Title: Candida albicans SFH5 – Phosphatidylinositol transfer protein SFH5

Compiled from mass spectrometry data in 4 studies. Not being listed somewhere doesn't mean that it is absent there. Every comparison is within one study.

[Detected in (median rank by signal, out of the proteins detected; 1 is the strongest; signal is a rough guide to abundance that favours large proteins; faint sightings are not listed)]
cultured cells | rank 1400 of 3600 (3 studies, 160 to 1500)
bone marrow-derived macrophages (Mus musculus with Candida albicans) | rank 2900 of 9300 (1 study)

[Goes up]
Lee medium vs YNB minimal medium, in Candida albicans SC5314 cells: 2.4-fold (n=4)
Spider medium vs YNB minimal medium, in Candida albicans SC5314 cells: 1.6-fold (n=4)